# At1g07660 (Histone H4), Arabidopsis thaliana

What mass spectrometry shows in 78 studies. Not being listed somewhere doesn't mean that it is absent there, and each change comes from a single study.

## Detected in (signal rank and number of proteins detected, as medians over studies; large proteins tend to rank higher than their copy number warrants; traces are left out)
- leaf trichomes — rank 4 of 940 (1 study)
- cultured cells — rank 12 of 3500 (3 studies, 8 to 380)
- seed — rank 41 of 7800 (1 study)
- embryo — rank 22 of 1900 (1 study)
- rosette — rank 48 of 3800 (3 studies, 44 to 360)
- cell suspension culture — rank 74 of 4800 (1 study)
- whole plant — rank 110 of 4600 (5 studies, 23 to 1600)
- root — rank 130 of 5700 (6 studies, 25 to 670)
- dry seed — rank 120 of 2800 (1 study)
- seedling — rank 210 of 3800 (20 studies, middle half 110 to 440)
- shoot — rank 240 of 4400 (5 studies, 60 to 750)
- mature pollen — rank 330 of 3700 (1 study)
- leaf — rank 270 of 2100 (13 studies, middle half 150 to 370)
- seedling (Arabidopsis thaliana with Actinacidiphila bryophytorum) — rank 390 of 2400 (1 study)
- seedling (Arabidopsis thaliana with Actinacidiphila cocklensis) — rank 450 of 2400 (1 study)
- leaf epidermis (Arabidopsis thaliana with Fusarium graminearum) — rank 1100 of 3600 (1 study)
- leaf epidermis — rank 1200 of 3700 (1 study)

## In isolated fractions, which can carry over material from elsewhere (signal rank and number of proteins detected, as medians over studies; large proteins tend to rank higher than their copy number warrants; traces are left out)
- inflorescence, nuclei-enriched extract — rank 1 of 3200 (1 study)
- leaf nuclei, nuclear extract — rank 1 of 1600 (1 study)
- seed, polysomes — rank 28 of 5300 (1 study)
- seed, monosomes — rank 97 of 6300 (1 study)
- chloroplasts — rank 95 of 3700 (1 study)
- leaf, cell wall — rank 82 of 2300 (1 study)
- shoot, thylakoids — rank 120 of 2600 (1 study)
- root, plasma membrane — rank 190 of 4800 (1 study)
- cultured cells, clathrin-coated vesicles — rank 240 of 3400 (1 study)
- leaf, chloroplasts — rank 270 of 1400 (1 study)
- leaf, membranes — rank 360 of 2000 (2 studies, 190 to 530)
- leaf, thylakoid membranes — rank 260 of 1100 (3 studies, 58 to 300)
- pollen, mitochondria — rank 260 of 880 (1 study)
- cell suspension culture, soluble fraction — rank 940 of 6000 (1 study)

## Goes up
- 48 h vs 26 h after imbibition, in seeds of Arabidopsis thaliana Col-0: 5.7x (n=3)
- imbibed (48 h) vs after-ripened seeds, monosomal fraction, in seeds of Arabidopsis thaliana accession Cvi-0: 3.7x (n=3)

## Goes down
- phosphate vs phosphate-starved, in Arabidopsis thaliana suspension cell cultures: 1.6x (n=4)
- phosphate vs phosphite, in Arabidopsis thaliana suspension cell cultures: 1.8x (n=4)
- 8 h high light vs normal light, in deg1 mutant, in leaves of 5-week-old Arabidopsis thaliana Col-0 plants: 1.5x (n=4)
- Cvi-0 vs Col-0, imbibed seeds, monosomal fraction, in seeds of Arabidopsis thaliana accession Cvi-0 vs seeds of Arabidopsis thaliana accession Col-0: 7x (n=3)
- 150 mM NaCl for 2 days vs untreated, in Col-0, in seedlings of Arabidopsis thaliana Col-0: 2.6x (n=3)
- var1-1 mutant vs wild type, under cold stress at 12 °C, in whole Arabidopsis thaliana plants: 1.5x (n=3)

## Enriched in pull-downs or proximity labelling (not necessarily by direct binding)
- U1 snRNA pull-down vs lacZ control oligonucleotide, in formaldehyde-crosslinked seedlings of Arabidopsis thaliana, snRNA pull-downs with biotinylated antisense oligonucleotides: 28x (n=3)
- ACINUS-TurboID vs TurboID-YFP control, in streptavidin pull-downs from 10-day-old Arabidopsis thaliana seedlings: 2.9x (n=3)
- ACINUSΔRSB-TurboID vs TurboID-YFP control, in streptavidin pull-downs from 10-day-old Arabidopsis thaliana seedlings: 3.6x (n=3)
- ERC1-TurboID pull-down vs TurboID alone, in streptavidin pull-downs of biotinylated proteins from Arabidopsis thaliana seedlings expressing TurboID: 2.3x (n=3)
- histone H2B-TurboID pull-down vs nuclear TurboID-YFP control, in biotin-labelled streptavidin pull-downs from transgenic Arabidopsis thaliana seedlings expressing nuclear TurboID-YFP: 8.1x (n=3)
- ACINUS-VENUS-TurboID pull-down vs YFP-TurboID control pull-down, in anti-GFP pull-downs from total extracts of 10-day-old Arabidopsis thaliana seedlings: 3.7x (n=3)
- ACINUS ΔRSB-TurboID pull-down vs YFP-TurboID control, in streptavidin pull-downs from biotin-treated Arabidopsis thaliana seedlings expressing TurboID fusions: 5x (n=3)